2,5-Dihydroxybenzoic acid

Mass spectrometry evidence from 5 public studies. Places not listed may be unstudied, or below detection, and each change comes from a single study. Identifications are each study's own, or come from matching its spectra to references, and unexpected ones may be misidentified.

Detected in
* root (Cynodon transvaalensis with Belonolaimus longicaudatus); 1 study
* blood plasma (Mus musculus); 1 study
* liver (Mus musculus); 1 study
* cecal contents (Mus musculus); 1 study
* flag leaf (Triticum aestivum); 1 study
* endosperm (Zea mays); 1 study

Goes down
* flag leaves of bread wheat cultivar Sonalika; high temperature vs control temperature, 7 days: 4.7× (n=6)
* flag leaves of stay-green bread wheat genotype; high temperature vs control temperature, 10 days: 1.9× (n=6)